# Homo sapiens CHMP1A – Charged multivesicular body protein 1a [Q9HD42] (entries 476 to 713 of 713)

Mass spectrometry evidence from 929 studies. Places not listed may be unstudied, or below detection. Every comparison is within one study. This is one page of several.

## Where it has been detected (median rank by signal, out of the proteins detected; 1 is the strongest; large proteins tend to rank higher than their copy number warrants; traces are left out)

* A549 cells (Homo sapiens with Human adenovirus C serotype 5) — rank 2900 of 5600 (1 study)
* 3D bone model — rank 2300 of 3300 (1 study)
* SW1990 cells — rank 3300 of 7000 (1 study)
* WaGa cells (Homo sapiens with Merkel cell polyomavirus) — rank 2500 of 4000 (1 study)
* interventricular septum — rank 2900 of 5400 (1 study)
* naive T cells — rank 2900 of 5400 (1 study)
* pancreatic stroma — rank 2900 of 5300 (1 study)
* peripheral blood mononuclear cells — rank 3100 of 6300 (3 studies, 2200 to 3300)
* iPSC-derived retinal pigment epithelium — rank 3500 of 7600 (1 study)
* SW48 cells — rank 2300 of 3400 (1 study)
* NCI-H660 cells — rank 3900 of 9500 (1 study)
* anterior lens capsule — rank 3000 of 5500 (1 study)
* pericytes (Homo sapiens with Severe acute respiratory syndrome coronavirus 2) — rank 3300 of 6500 (1 study)
* bone marrow mesenchymal progenitor cells — rank 2400 of 3500 (1 study)
* left ventricle — rank 2900 of 5000 (3 studies, 1900 to 3500)
* memory T cells — rank 3000 of 5500 (1 study)
* pelvis — rank 3000 of 5400 (1 study)
* MEG-01 cells — rank 3500 of 7300 (2 studies, 2700 to 4300)
* pluripotent stem cell-derived neurons — rank 2600 of 4100 (1 study)
* retinal pigment epithelium — rank 3500 of 7100 (1 study)
* kidney cortex — rank 3200 of 6200 (1 study)
* SK-N-BE(2) cells (Homo sapiens with Human alphaherpesvirus 3) — rank 3100 of 5600 (1 study)
* MFM223 and MDA-MB-231 cells — rank 3500 of 6900 (1 study)
* pericytes (Homo sapiens with Human immunodeficiency virus 1 with Severe acute respiratory syndrome coronavirus 2) — rank 3400 of 6500 (1 study)
* AML blasts — rank 3200 of 5800 (2 studies, 3100 to 3200)
* premotor cortex — rank 2500 of 3700 (1 study)
* OVCAR-8 cells — rank 3300 of 6300 (2 studies, 2700 to 3900)
* jejunal enteroids — rank 3400 of 6700 (1 study)
* EOL-1 cells — rank 3200 of 5900 (1 study)
* LNCaP cells — rank 3400 of 6600 (3 studies, 3300 to 3900)
* sperm — rank 3500 of 6800 (2 studies)
* bone marrow plasma cells — rank 3300 of 5900 (1 study)
* NB1 cells — rank 3900 of 8300 (2 studies, 3400 to 4400)
* SUM159PT cells — rank 3200 of 5600 (4 studies, 2100 to 3700)
* MEL202 R625G-DEG cells — rank 3800 of 7900 (1 study)
* Flp-In T-REx 293 cells — rank 4000 of 8300 (1 study)
* IGROV1 cells — rank 3100 of 5200 (1 study)
* dental pulp stem cells — rank 2900 of 4400 (1 study)
* hippocampus — rank 2800 of 4200 (3 studies, 1800 to 3500)
* TIG-3 cells — rank 3600 of 6700 (1 study)
* metastatic pancreatic ductal adenocarcinoma tumor — rank 3700 of 7000 (1 study)
* breast — rank 3600 of 6600 (2 studies, 2100 to 5000)
* exocrine pancreas parenchyma — rank 3400 of 5900 (1 study)
* MM6 cells — rank 3400 of 5900 (1 study)
* KM12 cells — rank 3600 of 6700 (1 study)
* ERα-CALUX cells — rank 3000 of 4700 (1 study)
* kidney organoids — rank 2900 of 4200 (1 study)
* white matter — rank 3200 of 5200 (2 studies, 2000 to 4400)
* SK-MEL-239 cells — rank 3100 of 4700 (1 study)
* germinal vesicle oocytes — rank 3500 of 6000 (1 study)
* GAMG cells — rank 3800 of 7400 (1 study)
* endothelial cells — rank 2900 of 4300 (1 study)
* pericytes — rank 3600 of 6500 (1 study)
* bronchial epithelial cells (Homo sapiens with Severe acute respiratory syndrome-related coronavirus) — rank 3300 of 5400 (1 study)
* DKFZ-BT66 cells — rank 3400 of 5700 (1 study)
* kidney tubulointerstitium — rank 3700 of 6800 (1 study)
* JJN-3 cells — rank 4200 of 8400 (1 study)
* transplanted colon organoids — rank 3100 of 4700 (1 study)
* NT2-D1 cells — rank 3200 of 5000 (1 study)
* ME-1 cells — rank 3500 of 5800 (1 study)
* entorhinal cortex — rank 3200 of 4800 (1 study)
* TEX cells — rank 3800 of 6800 (1 study)
* 1BR3-hTERT cells — rank 4000 of 7400 (1 study)
* OE33 cells — rank 3500 of 5500 (1 study)
* peripheral blood leukemia cells — rank 3500 of 5600 (3 studies, 3400 to 3700)
* DKFZ-BT40 cells — rank 3500 of 5600 (1 study)
* OVCAR-3 cells — rank 4400 of 8700 (2 studies, 4100 to 4700)
* bladder cancer cell lines — rank 3400 of 4900 (1 study)
* KURAMOCHI cells — rank 3400 of 5100 (1 study)
* bronchial epithelial cells (Homo sapiens with Severe acute respiratory syndrome coronavirus 2) — rank 3600 of 5400 (1 study)
* OVSAHO cells — rank 3500 of 5000 (1 study)
* enteroids — rank 3900 of 6300 (1 study)
* myocardium — rank 3800 of 6000 (1 study)
* MDA-MB-231-LM2 cells — rank 3700 of 5600 (1 study)
* glioma stem cells — rank 4600 of 8500 (2 studies, 4400 to 4800)
* RC-K8 cells — rank 4500 of 7800 (1 study)
* PSN1 cells — rank 4800 of 8900 (1 study)
* LM2 cells — rank 4500 of 7400 (1 study)
* cervical squamous cell carcinoma cells — rank 4200 of 6300 (1 study)
* OV231 cells — rank 4500 of 7200 (1 study)
* cultured adipocytes — rank 4100 of 6000 (1 study)
* D283 Med cells — rank 5300 of 9600 (1 study)
* N/TERT-1 keratinocytes — rank 4500 of 6900 (1 study)
* cultured cancer cells — rank 5100 of 8300 (1 study)
* placenta barrier model — rank 4800 of 7000 (1 study)
* KBM-7 cells — rank 5200 of 7500 (1 study)
* NCI-H929 cells — rank 5600 of 8500 (1 study)
* lentoid bodies — rank 5700 of 8700 (1 study)
* KYSE-270 cells — rank 5600 of 8300 (1 study)

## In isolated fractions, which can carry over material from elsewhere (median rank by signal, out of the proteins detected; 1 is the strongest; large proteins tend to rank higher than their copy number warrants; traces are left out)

* Caco-2 cells, extracellular vesicles — rank 55 of 1700 (1 study)
* HIPEC cells, extracellular vesicles — rank 160 of 2200 (1 study)
* HIPEC cells, extracellular vesicles (Homo sapiens with Human betaherpesvirus 5) — rank 160 of 2300 (1 study)
* HUVEC, extracellular vesicles (Homo sapiens with Zika virus) — rank 98 of 660 (1 study)
* ARPE-19 cells, extracellular vesicles — rank 200 of 1700 (1 study)
* MCF10A cells, extracellular vesicles — rank 220 of 1500 (2 studies, 110 to 330)
* LoVo cells, extracellular vesicles — rank 270 of 2000 (1 study)
* IMR-90 cells, soluble fraction — rank 510 of 7100 (1 study)
* HT-29 cells, extracellular vesicles — rank 340 of 2300 (1 study)
* urine, extracellular vesicles — rank 290 of 1600 (4 studies, 160 to 490)
* AGS cells, extracellular vesicles — rank 280 of 1400 (1 study)
* brain microvascular endothelial cells, extracellular vesicles — rank 300 of 1500 (1 study)
* AGS cells, extracellular vesicles (Homo sapiens with Helicobacter pylori) — rank 300 of 1600 (1 study)
* aorta, heparin cation exchange peak — rank 350 of 1900 (1 study)
* brain microvascular endothelial cells, extracellular vesicles (Homo sapiens with Escherichia coli) — rank 280 of 1200 (1 study)
* HEK293T cells, extracellular vesicles — rank 460 of 2300 (4 studies, 420 to 600)
* PANC-1 cells, extracellular vesicles — rank 500 of 2500 (1 study)
* HCT116 cells, extracellular vesicles — rank 430 of 1800 (1 study)
* A549 cells, late endosomes (Homo sapiens with Influenza A virus) — rank 860 of 7200 (1 study)
* amniotic fluid, extracellular vesicles — rank 600 of 3400 (3 studies, 570 to 1300)
* IMR-90 cells, insoluble fraction — rank 880 of 7300 (1 study)
* C91/PL cells, virions (Homo sapiens with Human T-lymphotropic virus 1) — rank 470 of 2100 (1 study)
* seminal plasma, extracellular vesicles — rank 520 of 2200 (1 study)
* COLO 205 cells, extracellular vesicles — rank 520 of 2100 (1 study)
* neuroblastoma xenograft, plasma membrane — rank 820 of 4300 (1 study)
* LAPC-4 cells, extracellular vesicles — rank 1000 of 5600 (1 study)
* NBL-S cells, plasma membrane — rank 950 of 4800 (1 study)
* colorectal cancer organoids, culture medium — rank 830 of 3700 (1 study)
* ARPE-19 cells, late endosomes — rank 670 of 2400 (1 study)
* Jurkat cells, extracellular vesicles — rank 930 of 4600 (1 study)
* A549 cells, early endosomes (Homo sapiens with Influenza A virus) — rank 1200 of 7400 (1 study)
* NLF cells, plasma membrane — rank 930 of 4300 (1 study)
* MDA-MB-231 cells, culture medium — rank 780 of 3000 (1 study)
* iPSC-derived astrocytes, extracellular vesicles — rank 880 of 3600 (1 study)
* iPSC-derived astrocytes, extracellular vesicles (Homo sapiens with JC polyomavirus) — rank 890 of 3600 (1 study)
* KE-37 cells, centrosomes — rank 830 of 3000 (1 study)
* NB-EBC1 cells, plasma membrane — rank 1200 of 5000 (1 study)
* SK-N-AS cells, plasma membrane — rank 1200 of 4400 (1 study)
* SH-SY5Y cells, plasma membrane — rank 1200 of 4600 (1 study)
* nasal epithelial cells, mucus — rank 1200 of 4000 (1 study)
* NGP cells, plasma membrane — rank 1500 of 5500 (1 study)
* HEK293F cells, cytoplasm — rank 1600 of 5700 (1 study)
* engineered vascular tissue, ECM-enriched extract (guanidine) — rank 1900 of 7800 (1 study)
* LS1034 cells, culture medium — rank 1600 of 5700 (1 study)

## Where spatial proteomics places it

* endoplasmic reticulum (UniProt gives cytoplasm and endosome membrane) — MRC-5 cells, fibroblasts
* cytosol — HEK293 cells, SGBS preadipocytes

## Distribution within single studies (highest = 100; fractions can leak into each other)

* HT-29 cells 100, RKO cells 54, induced pluripotent stem cells 50
* NB4 cells 100, KG-1 cells 92, SET-2 cells 91, MM1 cells 83, down to ME-1 cells 23
* RPMI-7951 cells 100, SK-MEL-1 cells 81, SH-4 cells 70, A375 cells 60, down to SK-MEL-3 cells 31
* TT cells 100, KYSE-270 cells 24, SU.86.86 cells 20, COR-L24 cells 14
* CAL-33 cells 100, HEK293T cells 84, Jurkat cells 55, SK-N-AS cells 42
* vertebra 100, skull 81, pelvis 47
* MCF7 cells 100, A431 cells 86, BLM cells 75, NCI-H2030 cells 73, down to LPS141 cells 47
* AsPC-1 cells 100, MIA PaCa-2 cells 93, Panc 10.05 cells 77, PANC-1 cells 61, down to SW1990 cells 40
* PH5CH-LTm cells 100, PH5CM-LTb1 cells 96, Huh7 cells 82, PH5CH cells 74, down to PLC/PRF/5 cells 45
* GIN31 cells membranes 100, GIN8 cells membranes 74, astrocytes membranes 71, GIN28 cells membranes 44
* fractions of MDA-MB-231 cells: small extracellular vesicles 100, large extracellular vesicles 56, motile vesicles 48, blebbisomes 45

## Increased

* PeS-9 (4 µM, 48 h) vs DMSO vehicle [human 22Rv1 prostate cancer cells]: 1.6× (n=3)
* NS1 G184R vs NS1 G184 virus (dsRNA-binding mutant, F103/M106 background) [human A549 cells]: 1.7× (n=6)
* term vs second trimester gestation [extracellular vesicles isolated from human amniotic fluid]: 2.8× (n=6)
* SARS-CoV-2 infection vs mock [primary human brain astrocytes cultured from healthy cortical tissue]: 1.5× (n=3)
* 24 h after induction vs uninduced, both DMSO vehicle [chromatin fraction of human BLaER1 cells]: 2.1× (n=3)
* 7 days storage vs immediate processing, citrate tube [large extracellular vesicles isolated from blood plasma of healthy adults]: 23× (n=3)
* paraquat (100 µM, 24 h) vs untreated [primary human brain microvascular endothelial cells]: 1.7× (n=3)
* SARS-CoV-2 infection (24 h) vs mock [human Calu-3 cells]: 1.5× (n=3)
* colon tumour vs non-tumour mucosa [extracellular vesicles isolated from the interstitium of human colon tissue]: 1.8× (n=10)
* cortical organoids (IDMA medium) vs undifferentiated iPSCs [10-week cortical organoids differentiated from human induced pluripotent stem cells vs human induced pluripotent stem cells (UCLiOO017-A-1 line)]: 2.1× (n=3)
* cortical organoids (BrainPhys medium) vs undifferentiated iPSCs [10-week cortical organoids differentiated from human induced pluripotent stem cells vs human induced pluripotent stem cells (UCLiOO017-A-1 line)]: 2.2× (n=3)
* 14 days of differentiation (PBS) vs undifferentiated [human neural stem cells differentiated in culture for 14 days vs human neural stem cells in culture]: 1.6× (n=3)
* gefitinib-resistant HCC827/GR vs parental HCC827 [human HCC827 lung adenocarcinoma cells]: 1.6× (n=3)
* dTAG13 vs DMSO [human HEK293 cells with dTAG knock-in of PPP2CA]: quantified only in dTAG13 (n=3)
* GVD-bearing neurons from Alzheimer's disease vs control neurons [laser-microdissected hippocampal neurons (CA1 and subiculum) from post-mortem human brain]: 4.2× (n=12)
* tangle-bearing neurons from Alzheimer's disease vs control neurons [laser-microdissected hippocampal neurons (CA1 and subiculum) from post-mortem human brain]: 2.8× (n=11)
* MERS-CoV infection (24 h) vs mock [human Huh7 hepatoma cells]: 1.5× (n=3)
* day 7 vs day 0 of differentiation [human imBMEP-A immortalized bone marrow erythroid progenitor cells]: 3.2× (n=8)
* day 4 of differentiation vs day 0 iPSCs [human Ff-I01 iPSCs differentiated into hepatocyte-like cells in 2D culture]: 1.6× (n=2)
* basal-out suspension culture vs Matrigel culture, both in differentiation medium for 6 days [human jejunal enteroids derived from adult stem cells]: 2.9× (n=4)
* chronic BRAF-inhibitor resistant vs parental, both DMSO-treated [human K029A melanoma cells]: 1.4× (n=3)
* MYLIP knockdown vs non-targeting control [lysosomes isolated by Lyso-IP from human K562 CRISPRi cells (total lysosomal extract)]: 2.7× (n=3)
* ATP6V1E1 knockdown vs non-targeting control [lysosomes isolated by Lyso-IP from human K562 CRISPRi cells (total lysosomal extract)]: 1.6× (n=3)
* MDA-MB-231 triple-negative breast cancer cells vs non-tumorigenic MCF-10A cells [human MDA-MB-231 breast cancer cells vs human MCF-10A breast epithelial cells]: 1.5× (n=9)
* formalin-fixed paraffin-embedded vs fresh frozen preservation [WHO grade I meningioma tumour tissue from patients]: 1.7× (n=8)
* day 21 neural stem cells vs day 0 iPSCs [3D neural stem cell spheroids derived from human SBAD2 iPSCs by neural induction vs human SBAD2 induced pluripotent stem cells]: 1.6× (n=5)
* differentiated vs undifferentiated, wild type [human SH-SY5Y neuroblastoma cells]: 1.6× (n=3)
* 500 nM decitabine vs untreated [human SKOV3-IP1 ovarian cancer cells]: 2× (n=3)
* MZ1-resistant vs parental [human SUM159 breast cancer cells]: 1.7× (n=4)

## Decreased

* gemcitabine (20 nM, 24 h) vs untreated [human A375 melanoma cells]: 2.1× (n=3)
* EBV infection (4 days) vs uninfected [primary B cells isolated from human peripheral blood and cultured]: 1.5× (n=3)
* EBV infection (7 days) vs uninfected [primary B cells isolated from human peripheral blood and cultured]: 1.6× (n=3)
* EBV infection (14 days) vs uninfected [primary B cells isolated from human peripheral blood and cultured]: 1.6× (n=3)
* EBV infection (28 days) vs uninfected [primary B cells isolated from human peripheral blood and cultured]: 1.5× (n=3)
* adipogenic differentiation (14 days) vs undifferentiated [human bone marrow-derived mesenchymal stromal cells expanded in culture]: 2.6× (n=5)
* 48 h after BCR stimulation vs before stimulation [primary chronic lymphocytic leukemia B cells from peripheral blood of patients, cultured ex vivo]: 2.3× (n=6)
* ATP5F1B knockout vs wild type [human HEK293 cells]: 1.6× (n=3)
* narciclasine (24 h) vs DMSO [human HMC3 microglial cells]: 1.6× (n=3)
* miR-940 overexpression vs control pre-miR transfection [human HT-1080 fibrosarcoma cells]: 1.6× (n=4)
* PHD2 and GSTP1 double knockout vs control [human HT29 colorectal cancer cells]: 1.5× (n=3)
* serum starvation (0.01% FBS, 1 day) vs complete medium [proliferative early-passage human IMR90 lung fibroblasts]: 1.5× (n=3)
* TNFα and IL-1β stimulation (14 days) vs unstimulated [small extracellular vesicles from the supernatant of human iPSC-derived astrocytes]: 2× (n=5)
* day 3 vs day 0 of doxycycline-induced NGN3 differentiation [human NGN3-inducible iPSC-derived neurons (NGN3m line) differentiated in culture]: 1.5× (n=3)
* day 5 vs day 0 of doxycycline-induced NGN3 differentiation [human NGN3-inducible iPSC-derived neurons (NGN3m line) differentiated in culture]: 1.7× (n=3)
* day 17 of differentiation vs day 0 iPSCs [human Ff-I01 iPSCs differentiated into hepatocyte-like cells in 2D culture]: 1.8× (n=2)
* 100 nM CG-428 (2 h) vs DMSO [human KM-12 colorectal cancer cells]: 1.9× (n=3)
* 100 nM JWJ-378 (6 h) vs DMSO [human KM-12 colorectal cancer cells]: 2.1× (n=3)
* differentiation day 3 (72 h) vs proliferating myoblasts (day -1) [immortalized human KM155C25 skeletal muscle satellite cells]: 1.4× (n=3)
* differentiation day 4 (96 h) vs proliferating myoblasts (day -1) [immortalized human KM155C25 skeletal muscle satellite cells]: 1.4× (n=3)
* LNCaP prostate cancer cells vs benign RWPE-1 cells, both in MEM [human LNCaP prostate cancer cells vs human RWPE-1 benign prostate epithelial cells]: 2× (n=3)
* classical Hodgkin lymphoma cells vs germinal centre B cells [laser-microdissected cells from FFPE lymph node tissue of a patient with composite lymphoma]: 2.5× (n=4, technical repeats)
* classical Hodgkin lymphoma cells vs small lymphocytic lymphoma cells [laser-microdissected cells from FFPE lymph node tissue of a patient with composite lymphoma]: 3.9× (n=4, technical repeats)
* co-culture with neural progenitor cells vs spheroids alone [human MCF-7 breast cancer cells FACS-sorted from 3D spheroids]: 2.7× (n=4)
* Plasmax vs DMEM culture medium [human MDA-MB-231BR breast cancer cells]: quantified only in DMEM (n=3)
* JPH203 vs untreated [human MIA PaCa-2 pancreatic cancer cells]: 1.4× (n=3)
* FT709 (10 µM, 24 h) vs DMSO [human MiaPaCa-2 pancreatic cancer cells]: 1.6× (n=6)
* 100 nM crenolanib vs DMSO control [extracellular vesicles secreted by human MOLM-14 acute myeloid leukemia cells]: 1.9× (n=3)
* 10 nM crenolanib plus 50 nM HPI-1 vs DMSO control [extracellular vesicles secreted by human MOLM-14 acute myeloid leukemia cells]: 1.8× (n=3)
* radioresistant OE33R vs parental radiosensitive OE33P [human OE33 oesophageal adenocarcinoma cells]: 1.8× (n=4)
* 500 nM brequinar (7 days) vs DMSO [human PaTu-8902 pancreatic cancer cells]: 1.3× (n=3)
* signet ring carcinoma cells vs non-cancerous epithelial cells [laser-microdissected cells from formalin-fixed prostate tissue of a patient with signet ring cell carcinoma]: 2× (n=3)
* 2 days after wounding vs 1 day after wounding [full-thickness skin biopsies from leg wounds of healthy older adults]: 1.7× (n=14)
* 7 days after wounding vs 1 day after wounding [full-thickness skin biopsies from leg wounds of healthy older adults]: 1.7× (n=14)

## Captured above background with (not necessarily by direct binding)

* p62 pull-down vs IgG control, untreated cells [anti-p62 immunoprecipitates from human A549 cells vs IgG control immunoprecipitates from human A549 cells]: 3.2× (n=4)
* 6psHA pull-down vs biotin alone [pull-downs with NeutrAvidin beads from lysates of human bone marrow stromal cells]: quantified only in 6psHA (n=5)
* TurboID-TMEM192 vs cytosolic TurboID-NES, both after starvation and replenishment [streptavidin pull-downs of biotinylated proteins from human Flp-In T-REx 293 cells expressing TurboID fusions]: 3.8× (n=3)
* GlcNAz labeling vs no GlcNAz [GlcNAz click-chemistry pull-downs from human HEK293T cells]: 6.2× (n=3)
* mature ISG15 bait vs eDHFR bait, both with interferon-α for 24 h [anti-FLAG Virotrap particle pull-downs from human HEK293T cells]: 2.6× (n=4)
* non-conjugatable ISG15 bait vs eDHFR bait, both with interferon-α for 24 h [anti-FLAG Virotrap particle pull-downs from human HEK293T cells]: 2.1× (n=4)
* ISG15 precursor bait vs eDHFR bait, both with interferon-α for 24 h [anti-FLAG Virotrap particle pull-downs from human HEK293T cells]: 2.3× (n=4)
* TMEM192-3xHA vs TMEM192-2xFLAG IP, in TECPR2 mutant cells [lysosome immunoprecipitations from human 293T cells expressing tagged TMEM192]: 3.5× (n=4)
* PXN full-length pull-down vs eDHFR control [Virotrap particle anti-FLAG pull-downs from human HEK293T cells]: 2.6× (n=3)
* PXN N-terminal proteoform pull-down vs eDHFR control [Virotrap particle anti-FLAG pull-downs from human HEK293T cells]: 2.7× (n=3)
* NUDT5-3xFlag pull-down vs untagged control pull-down [anti-FLAG pull-downs from human HEK293T cells]: 3.1× (n=3, technical repeats)
* NUDT5 Y74F-3xFlag pull-down vs untagged control pull-down [anti-FLAG pull-downs from human HEK293T cells]: 4.2× (n=3, technical repeats)
* anti-USP15 IP vs IgG IP, both after mitomycin C [immunoprecipitates from human MV4-11 acute myeloid leukemia cells]: 26× (n=3)
* JUN IP in DMSO-treated cells vs JUN IP in JUN-knockout cells [anti-JUN immunoprecipitates from nuclear extracts of human SAOS-2 cells]: quantified only in DMSO IP (n=4)
* StcE E447D pull-down vs unenriched lysate [StcE E447D mucin pull-downs from human SK-BR-3 breast cancer cell lysate vs human SK-BR-3 breast cancer cell lysate]: 67× (n=3)

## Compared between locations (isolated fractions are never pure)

* late vs early endosomes, infected without amphotericin B [Homo sapiens A549 cells]: 1.6× higher (n=3)
* heparin cation exchange peak vs protein extract [guanidine-HCl extracts of thoracic aortic aneurysm tissue from patients]: 22× higher (n=4)
* nucleus vs cytosol, resting cells [Homo sapiens CD4+ T cells]: 2.5× lower (n=3)
* membrane/organelle fraction vs cytosol, resting cells [Homo sapiens CD4+ T cells]: 2.1× lower (n=3)
* nuclear vs cytoplasmic fraction, mock-infected [Homo sapiens foreskin fibroblasts]: 1.6× lower (n=3)
* HCT116 vs HCT15 cells, both with BSA vehicle [Homo sapiens]: 1.9× higher (n=6)
* HT-29 cells vs iPSCs [Homo sapiens]: 2× higher (n=3)
* 100,000 g pellet vs 10,000 g pellet [extracellular vesicles from conditioned medium of human Jurkat cells]: 1.5× higher (n=3)
* MoVes vs small EVs [extracellular vesicles from human MDA-MB-231 breast cancer cells]: 2× lower (n=3)
* PC3 vs 22RV1 cells, both vehicle controls in full medium [Homo sapiens]: 2.7× lower (n=2)
* skull vs pelvis [Homo sapiens]: 1.6× higher (n=15)

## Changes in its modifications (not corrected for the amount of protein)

* S101 phosphorylation (Q9HD42): 10% serum (10 min) vs untreated [human cardiac myocytes (HCM) in culture]: 1.9× lower (n=4)
* S101 phosphorylation (Q9HD42): 10% serum (10 min) vs untreated [human DLD-1 cells]: 1.9× lower (n=4)
* S182 phosphorylation (Q9HD42): cisplatin for 24 h vs untreated, V5 control cells [human OVCAR5 ovarian cancer cells]: 1.6× higher (n=4)